Sus scrofa COX4I2, cytochrome c oxidase subunit 4I2

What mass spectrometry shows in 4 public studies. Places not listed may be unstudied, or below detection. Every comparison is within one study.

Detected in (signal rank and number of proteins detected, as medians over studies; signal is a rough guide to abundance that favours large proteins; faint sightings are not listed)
- granulosa cells | no. 1400 of 3100 (1 study)
- longissimus dorsi muscle | no. 2300 of 5100 (1 study)
- lung | no. 2600 of 6100 (1 study)
- anterior pituitary cells | no. 4500 of 6400 (1 study)

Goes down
- longissimus dorsi muscle of large-body Lijiang pigs; 6 months vs 0 months old, large-body Lijiang pigs: 2.6-fold (n=3)
- longissimus dorsi muscle of small-body Lijiang pigs; 6 months vs 0 months old, small-body Lijiang pigs: 2.4-fold (n=3)